# Proteome response of HLA-A*03:01-expressing human SW620 colorectal cancer cells to lymphodepleting chemotherapy

Before adoptive T-cell therapy, patients usually receive lymphodepleting chemotherapy, typically combining cyclophosphamide and fludarabine. These drugs damage DNA and disrupt nucleotide supply. The study asked whether such chemotherapy also makes tumour cells more visible to T cells, for example through the immunoproteasome and HLA class I presentation. SW620 colorectal cancer cells engineered to express HLA-A*03:01 were treated with chemotherapy or with the DMSO vehicle, and whole-cell proteomes were compared.

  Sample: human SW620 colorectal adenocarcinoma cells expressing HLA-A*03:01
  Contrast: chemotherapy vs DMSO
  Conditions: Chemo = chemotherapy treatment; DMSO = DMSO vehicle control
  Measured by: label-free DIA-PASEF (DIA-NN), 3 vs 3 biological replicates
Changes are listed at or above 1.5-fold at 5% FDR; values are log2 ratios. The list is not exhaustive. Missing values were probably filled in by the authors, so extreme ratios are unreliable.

Of 6541 proteins compared, 51 were higher and 8 lower in “Chemo” than in “DMSO”.

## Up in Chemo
gene	log2 fold change	same direction in
KPNA7	+4.5	3/3
MAPK7	+2.3	3/3
PCLAF	+1.1	3/3
LPXN	+1.1	3/3
SPC24	+1.1	3/3
PRR11	+1.1	3/3
RRM2	+1.1	3/3
TK1	+1.0	3/3
ACSF2	+1.0	3/3
PXMP4	+1.0	3/3
CDCA5	+0.9	3/3
TGM2	+0.9	3/3
GINS2	+0.9	3/3
LGALS9	+0.9	3/3
MELK	+0.8	3/3
SHCBP1	+0.8	3/3
APOBEC3B	+0.8	3/3
PIMREG	+0.8	3/3
SKP2	+0.8	3/3
CRABP2	+0.8	3/3
CCNA2	+0.8	3/3
CYB5B	+0.8	3/3
SELENBP1	+0.8	3/3
SMTN	+0.8	3/3
WDR54	+0.8	3/3
GMNN	+0.7	3/3
IGFBP6	+0.7	3/3
LGALS7	+0.7	3/3
UBE2C	+0.7	3/3
GMFG	+0.7	3/3
MKI67	+0.7	3/3
CDCA2	+0.7	3/3
CAV2	+0.7	3/3
AFAP1L2	+0.7	3/3
ESPL1	+0.7	3/3
MUC13	+0.7	3/3
KIF2C	+0.7	3/3
RAD51AP1	+0.7	3/3
LMF2	+0.7	3/3
AURKB	+0.7	3/3
GTSE1	+0.7	3/3
AMACR	+0.7	3/3
ANLN	+0.6	3/3
ARG2	+0.6	3/3
TACC3	+0.6	3/3
TYMS	+0.6	3/3
CERS5	+0.6	3/3
BLM	+0.6	3/3
GINS1	+0.6	3/3
SUV39H1	+0.6	3/3
FANCD2	+0.6	3/3

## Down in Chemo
gene	log2 fold change	same direction in
ANKS3	-1.1	3/3
H1-3	-0.9	3/3
SPIRE1	-0.8	3/3
IFRD1	-0.8	3/3
ASS1	-0.7	3/3
NKD2	-0.7	3/3
NDFIP1	-0.7	3/3
SURF6	-0.6	3/3

Many proteins that rise with treatment belong to DNA replication and S-phase progression, including RRM2, TK1, TYMS, GINS2, PCLAF, geminin and cyclin A2. This fits a replication-stress response to nucleotide-analogue and DNA-damaging drugs, since fludarabine inhibits ribonucleotide reductase. The very large rise in importin subunit alpha-8 rests on a low-abundance protein and should be read with caution.